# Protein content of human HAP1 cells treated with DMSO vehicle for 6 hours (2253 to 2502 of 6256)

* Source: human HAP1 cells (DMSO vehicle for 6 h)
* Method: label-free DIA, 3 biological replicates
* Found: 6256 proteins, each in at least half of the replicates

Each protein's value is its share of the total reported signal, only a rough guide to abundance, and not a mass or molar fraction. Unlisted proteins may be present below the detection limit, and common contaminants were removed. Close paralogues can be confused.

| gene | name | abundance (ppm) |
| --- | --- | --- |
| MON2 | Protein MON2 homolog | 63 |
| XAB2 | Pre-mRNA-splicing factor SYF1 | 63 |
| HLTF | Helicase-like transcription factor | 63 |
| PLS1 | Plastin-1 | 63 |
| BRI3BP | BRI3-binding protein | 63 |
| HLA-A | HLA class I histocompatibility antigen, A alpha chain | 63 |
| CORO7 | Coronin-7 | 63 |
| KIFC1 | Kinesin-like protein KIFC1 | 63 |
| GIGYF2 | GRB10-interacting GYF protein 2 | 63 |
| EIF2B4 | Translation initiation factor eIF2B subunit delta | 63 |
| ALDH3A2 | Aldehyde dehydrogenase family 3 member A2 | 63 |
| GALE | UDP-glucose 4-epimerase | 63 |
| NDUFAF4 | NADH dehydrogenase [ubiquinone] 1 alpha subcomplex assembly factor 4 | 63 |
| RFC1 | Replication factor C subunit 1 | 63 |
| EMC7 | Endoplasmic reticulum membrane protein complex subunit 7 | 63 |
| EHD1/EHD3 | EH domain-containing protein 1 | 62 |
| CDK12 | Cyclin-dependent kinase 12 | 62 |
| GLMN | Glomulin | 62 |
| RPRD1B | Regulation of nuclear pre-mRNA domain-containing protein 1B | 62 |
| ACAA1 | 3-ketoacyl-CoA thiolase, peroxisomal | 62 |
| GIPC1/GIPC3 | PDZ domain-containing protein GIPC1 | 62 |
| CLASP1 | CLIP-associating protein 1 | 62 |
| XPNPEP1 | Xaa-Pro aminopeptidase 1 | 62 |
| CGGBP1 | CGG triplet repeat-binding protein 1 | 62 |
| PUM3 | Pumilio homolog 3 | 62 |
| ATP6V1C1 | V-type proton ATPase subunit C 1 | 62 |
| TXLNG | Gamma-taxilin | 62 |
| ATP11C | Phospholipid-transporting ATPase IG | 62 |
| IST1 | IST1 homolog | 62 |
| AP3M1 | AP-3 complex subunit mu-1 | 62 |
| HDAC6 | Protein deacetylase HDAC6 | 62 |
| MRPL1 | Large ribosomal subunit protein uL1m | 62 |
| LZIC | Protein LZIC | 62 |
| CPOX | Oxygen-dependent coproporphyrinogen-III oxidase, mitochondrial | 62 |
| MYO1B | Unconventional myosin-Ib | 62 |
| RANBP6 | Ran-binding protein 6 | 62 |
| MSI1 | RNA-binding protein Musashi homolog 1 | 62 |
| TMEM43 | Transmembrane protein 43 | 62 |
| AAGAB | Alpha- and gamma-adaptin-binding protein p34 | 62 |
| MRPL38 | Large ribosomal subunit protein mL38 | 62 |
| BCAS2 | Pre-mRNA-splicing factor SPF27 | 62 |
| ARMC1 | Armadillo repeat-containing protein 1 | 62 |
| HERC1 | Probable E3 ubiquitin-protein ligase HERC1 | 62 |
| ABRACL | Costars family protein ABRACL | 62 |
| NOC3L | Nucleolar complex protein 3 homolog | 61 |
| PDCD2 | Programmed cell death protein 2 | 61 |
| CNOT2 | CCR4-NOT transcription complex subunit 2 | 61 |
| PDZD11 | PDZ domain-containing protein 11 | 61 |
| GCFC2 | Intron Large complex component GCFC2 | 61 |
| GINS1 | DNA replication complex GINS protein PSF1 | 61 |
| CETN2 | Centrin-2 | 61 |
| POLR1E | DNA-directed RNA polymerase I subunit RPA49 | 61 |
| ACAD9 | Complex I assembly factor ACAD9, mitochondrial | 61 |
| PRIM1 | DNA primase small subunit | 61 |
| BST2 | Bone marrow stromal antigen 2 | 61 |
| GNAQ | Guanine nucleotide-binding protein G(q) subunit alpha | 61 |
| BPNT2 | Golgi-resident adenosine 3',5'-bisphosphate 3'-phosphatase | 61 |
| LAMTOR4 | Ragulator complex protein LAMTOR4 | 61 |
| TTC27 | Tetratricopeptide repeat protein 27 | 61 |
| RFT1 | Man(5)GlcNAc(2)-PP-dolichol translocation protein RFT1 | 61 |
| RPRD1A | Regulation of nuclear pre-mRNA domain-containing protein 1A | 61 |
| POGLUT3 | Protein O-glucosyltransferase 3 | 61 |
| UTP20 | Small subunit processome component 20 homolog | 61 |
| TARS2 | Threonine--tRNA ligase, mitochondrial | 61 |
| PICALM | Phosphatidylinositol-binding clathrin assembly protein | 61 |
| PYM1 | Partner of Y14 and mago | 61 |
| THYN1 | Thymocyte nuclear protein 1 | 61 |
| IFT25 | Intraflagellar transport protein 25 homolog | 61 |
| QRICH1 | Transcriptional regulator QRICH1 | 61 |
| ALG5 | Dolichyl-phosphate beta-glucosyltransferase | 61 |
| RBM26 | RNA-binding protein 26 | 60 |
| PPAN | Suppressor of SWI4 1 homolog | 60 |
| FMR1 | Fragile X messenger ribonucleoprotein 1 | 60 |
| COMMD2 | COMM domain-containing protein 2 | 60 |
| KIF4A/KIF4B | Chromosome-associated kinesin KIF4A | 60 |
| MRPS24 | Small ribosomal subunit protein uS3m | 60 |
| HERC4 | Probable E3 ubiquitin-protein ligase HERC4 | 60 |
| DPP7 | Dipeptidyl peptidase 2 | 60 |
| FERMT2/FERMT1 | Fermitin family homolog 2 | 60 |
| HLA-B/HLA-A | HLA class I histocompatibility antigen, B alpha chain | 60 |
| ASRGL1 | Isoaspartyl peptidase/L-asparaginase | 60 |
| FAIM | Fas apoptotic inhibitory molecule 1 | 60 |
| AQR | RNA helicase aquarius | 60 |
| USP22 | Ubiquitin carboxyl-terminal hydrolase 22 | 60 |
| TBCE | Tubulin-specific chaperone E | 60 |
| PTGFRN | Prostaglandin F2 receptor negative regulator | 60 |
| PSME3IP1 | PSME3-interacting protein | 60 |
| NARS2 | Asparaginyl-tRNA synthetase | 60 |
| HAGH | Hydroxyacylglutathione hydrolase, mitochondrial | 60 |
| ALDH6A1 | Methylmalonate-semialdehyde/malonate-semialdehyde dehydrogenase [acylating], mitochondrial | 60 |
| DIMT1 | Dimethyladenosine transferase | 60 |
| IPO9 | Importin-9 | 60 |
| MRPL17 | Large ribosomal subunit protein bL17m | 60 |
| PREB | Guanine nucleotide-exchange factor SEC12 | 60 |
| TSNAX | Translin-associated protein X | 60 |
| PPP4R3A/PPP4R3B | Serine/threonine-protein phosphatase 4 regulatory subunit 3A | 60 |
| OPLAH | 5-oxoprolinase | 60 |
| ACTBL2 | Beta-actin-like protein 2 | 60 |
| FLAD1 | FAD synthase | 60 |
| CAPZA2 | F-actin-capping protein subunit alpha-2 | 60 |
| NOL10 | Nucleolar protein 10 | 60 |
| UBLCP1 | Ubiquitin-like domain-containing CTD phosphatase 1 | 60 |
| MSMO1 | Methylsterol monooxygenase 1 | 59 |
| PEF1 | Peflin | 59 |
| RAP1GDS1 | Rap1 GTPase-GDP dissociation stimulator 1 | 59 |
| BUD31 | Protein BUD31 homolog | 59 |
| CDK9 | Cyclin-dependent kinase 9 | 59 |
| LCLAT1 | Lysocardiolipin acyltransferase 1 | 59 |
| ATL3 | Atlastin-3 | 59 |
| MAP1S | Microtubule-associated protein 1S | 59 |
| DNAJB2/DNAJB6/DNAJB8 | DnaJ homolog subfamily B member 2 | 59 |
| HDHD5 | Haloacid dehalogenase-like hydrolase domain-containing 5 | 59 |
| USP48 | Ubiquitin carboxyl-terminal hydrolase 48 | 59 |
| RBFOX2/RBFOX1/RBFOX3 | RNA binding protein fox-1 homolog 2 | 59 |
| AHCTF1 | Protein ELYS | 59 |
| RAB9B/RAB9A | Ras-related protein Rab-9B | 59 |
| ATP5F1EP2/ATP5F1E | ATP synthase subunit epsilon-like protein, mitochondrial | 59 |
| HMMR | Hyaluronan mediated motility receptor | 59 |
| RHOT2 | Mitochondrial Rho GTPase 2 | 59 |
| COX7C | Cytochrome c oxidase subunit 7C, mitochondrial | 59 |
| PDCL | Phosducin-like protein | 59 |
| CDK6 | Cyclin-dependent kinase 6 | 59 |
| PUS7 | Pseudouridylate synthase 7 homolog | 59 |
| DNAJC19 | Mitochondrial import inner membrane translocase subunit TIM14 | 59 |
| LTV1 | Protein LTV1 homolog | 59 |
| LANCL1 | Glutathione S-transferase LANCL1 | 59 |
| GMPR2 | GMP reductase 2 | 58 |
| NDUFS8 | NADH dehydrogenase [ubiquinone] iron-sulfur protein 8, mitochondrial | 58 |
| NRM | Nurim | 58 |
| NME4 | Nucleoside diphosphate kinase, mitochondrial | 58 |
| ZC3H18 | Zinc finger CCCH domain-containing protein 18 | 58 |
| NCK1 | SH2/SH3 adapter protein NCK1 | 58 |
| WDR46 | WD repeat-containing protein 46 | 58 |
| GLRX5 | Glutaredoxin-related protein 5, mitochondrial | 58 |
| CWC15 | Spliceosome-associated protein CWC15 homolog | 58 |
| NECAP1 | Adaptin ear-binding coat-associated protein 1 | 58 |
| SLC25A20 | Mitochondrial carnitine/acylcarnitine carrier protein | 58 |
| CD151 | CD151 antigen | 58 |
| TRRAP | Transformation/transcription domain-associated protein | 58 |
| PLCG1 | 1-phosphatidylinositol 4,5-bisphosphate phosphodiesterase gamma-1 | 58 |
| CHTOP | Chromatin target of PRMT1 protein | 58 |
| TMEM192 | Transmembrane protein 192 | 58 |
| DLG1 | Disks large homolog 1 | 58 |
| RSL24D1 | Probable ribosome biogenesis protein RLP24 | 58 |
| MTPN | Myotrophin | 58 |
| HMBS | Porphobilinogen deaminase | 58 |
| SNUPN | Snurportin-1 | 58 |
| NOL9 | Polynucleotide 5'-hydroxyl-kinase NOL9 | 58 |
| PLCL2 | Inactive phospholipase C-like protein 2 | 58 |
| KRR1 | KRR1 small subunit processome component homolog | 58 |
| PTRH2 | Peptidyl-tRNA hydrolase 2, mitochondrial | 58 |
| HLA-C | HLA class I histocompatibility antigen, C alpha chain | 58 |
| MRPL50 | Large ribosomal subunit protein mL50 | 58 |
| HEATR3 | HEAT repeat-containing protein 3 | 58 |
| IMPDH1 | Inosine-5'-monophosphate dehydrogenase 1 | 58 |
| CDS2 | Phosphatidate cytidylyltransferase 2 | 57 |
| HEBP1 | Heme-binding protein 1 | 57 |
| MRPL21 | Large ribosomal subunit protein bL21m | 57 |
| QTRT1 | Queuine tRNA-ribosyltransferase catalytic subunit 1 | 57 |
| DDX49 | Probable ATP-dependent RNA helicase DDX49 | 57 |
| SENP3 | Sentrin-specific protease 3 | 57 |
| GSK3B/GSK3A | Glycogen synthase kinase-3 beta | 57 |
| TMA16 | Translation machinery-associated protein 16 | 57 |
| NDUFB5 | NADH dehydrogenase [ubiquinone] 1 beta subcomplex subunit 5, mitochondrial | 57 |
| SEC62 | Translocation protein SEC62 | 57 |
| TBCC | Tubulin-specific chaperone C | 57 |
| LSR | Lipolysis-stimulated lipoprotein receptor | 57 |
| TJP2 | Tight junction protein 2 | 57 |
| SNRNP27 | U4/U6.U5 small nuclear ribonucleoprotein 27 kDa protein | 57 |
| RPAP3 | RNA polymerase II-associated protein 3 | 57 |
| CLP1 | Polyribonucleotide 5'-hydroxyl-kinase Clp1 | 57 |
| MFF | Mitochondrial fission factor | 57 |
| GSTK1 | Glutathione S-transferase kappa 1 | 57 |
| BAX | Apoptosis regulator BAX | 57 |
| ADNP | Activity-dependent neuroprotector homeobox protein | 57 |
| HSF1 | Heat shock factor protein 1 | 57 |
| ZCCHC8 | Zinc finger CCHC domain-containing protein 8 | 56 |
| UCHL3 | Ubiquitin carboxyl-terminal hydrolase isozyme L3 | 56 |
| CDK7 | Cyclin-dependent kinase 7 | 56 |
| POLR2F | DNA-directed RNA polymerases I, II, and III subunit RPABC2 | 56 |
| CPSF2 | Cleavage and polyadenylation specificity factor subunit 2 | 56 |
| ARFIP2 | Arfaptin-2 | 56 |
| UTP3 | Something about silencing protein 10 | 56 |
| KDM5C | Lysine-specific demethylase 5C | 56 |
| NOP14 | Nucleolar protein 14 | 56 |
| NIBAN2 | Protein Niban 2 | 56 |
| P3H1 | Prolyl 3-hydroxylase 1 | 56 |
| CDC73 | Parafibromin | 56 |
| C1D | Nuclear nucleic acid-binding protein C1D | 56 |
| EXOSC1 | Exosome complex component CSL4 | 56 |
| PCYT1A | Choline-phosphate cytidylyltransferase A | 56 |
| JUP | Junction plakoglobin | 56 |
| DBR1 | Lariat debranching enzyme | 56 |
| COMMD4 | COMM domain-containing protein 4 | 56 |
| NCBP3 | Nuclear cap-binding protein subunit 3 | 56 |
| POLA1 | DNA polymerase alpha catalytic subunit | 56 |
| PUM1 | Pumilio homolog 1 | 56 |
| SLX9 | Ribosome biogenesis protein SLX9 homolog | 56 |
| NDUFAF3 | NADH dehydrogenase [ubiquinone] 1 alpha subcomplex assembly factor 3 | 56 |
| CLPB | Mitochondrial disaggregase | 56 |
| GSTA4 | Glutathione S-transferase A4 | 56 |
| NUP58 | Nucleoporin p58/p45 | 56 |
| POLR2L | DNA-directed RNA polymerases I, II, and III subunit RPABC5 | 56 |
| ADD2 | Beta-adducin | 56 |
| RELA | Transcription factor p65 | 55 |
| OSBP | Oxysterol-binding protein 1 | 55 |
| LAMTOR2 | Ragulator complex protein LAMTOR2 | 55 |
| GNAI1 | Guanine nucleotide-binding protein G(i) subunit alpha-1 | 55 |
| THOC1 | THO complex subunit 1 | 55 |
| CHURC1 | Protein Churchill | 55 |
| RWDD4 | RWD domain-containing protein 4 | 55 |
| TRAPPC4 | Trafficking protein particle complex subunit 4 | 55 |
| SKIC2 | Superkiller complex protein 2 | 55 |
| SMCHD1 | Structural maintenance of chromosomes flexible hinge domain-containing protein 1 | 55 |
| THUMPD1 | THUMP domain-containing protein 1 | 55 |
| AGFG1 | Arf-GAP domain and FG repeat-containing protein 1 | 55 |
| LIMS1 | LIM and senescent cell antigen-like-containing domain protein 1 | 55 |
| ASH2L | Set1/Ash2 histone methyltransferase complex subunit ASH2 | 55 |
| COA3 | Cytochrome c oxidase assembly factor 3 homolog, mitochondrial | 55 |
| SPTLC2 | Serine palmitoyltransferase 2 | 55 |
| NDUFA12 | NADH dehydrogenase [ubiquinone] 1 alpha subcomplex subunit 12 | 55 |
| VPS13C | Intermembrane lipid transfer protein VPS13C | 55 |
| SEC24B | Protein transport protein Sec24B | 55 |
| NEK7 | Serine/threonine-protein kinase Nek7 | 55 |
| HEBP2 | Heme-binding protein 2 | 55 |
| ELMOD2 | ELMO domain-containing protein 2 | 55 |
| AP3S1 | AP-3 complex subunit sigma-1 | 55 |
| COX7A2L | Cytochrome c oxidase subunit 7A2-like, mitochondrial | 55 |
| VPS28 | Vacuolar protein sorting-associated protein 28 homolog | 55 |
| ARID1A | AT-rich interactive domain-containing protein 1A | 55 |
| SCPEP1 | Retinoid-inducible serine carboxypeptidase | 55 |
| ACOT9 | Acyl-coenzyme A thioesterase 9, mitochondrial | 55 |
| TJP1 | Tight junction protein 1 | 55 |
| TONSL | Tonsoku-like protein | 55 |
| POFUT1 | GDP-fucose protein O-fucosyltransferase 1 | 55 |
| TKFC | Triokinase/FMN cyclase | 55 |
| WASL | Actin nucleation-promoting factor WASL | 55 |
| GYS1 | Glycogen [starch] synthase, muscle | 54 |
| LYRM4 | LYR motif-containing protein 4 | 54 |
| FTO | Alpha-ketoglutarate-dependent dioxygenase FTO | 54 |
| DDX10 | Probable ATP-dependent RNA helicase DDX10 | 54 |
| EGLN1 | Egl nine homolog 1 | 54 |
| PATZ1 | POZ-, AT hook-, and zinc finger-containing protein 1 | 54 |
| STK24 | Serine/threonine-protein kinase 24 | 54 |
| VKORC1L1 | Vitamin K epoxide reductase complex subunit 1-like protein 1 | 54 |
| CHPT1 | Cholinephosphotransferase 1 | 54 |
| PTDSS2 | Phosphatidylserine synthase 2 | 54 |
| TCEAL4 | Transcription elongation factor A protein-like 4 | 54 |
| GCDH | Glutaryl-CoA dehydrogenase, mitochondrial | 54 |
| ISY1 | Pre-mRNA-splicing factor ISY1 homolog | 54 |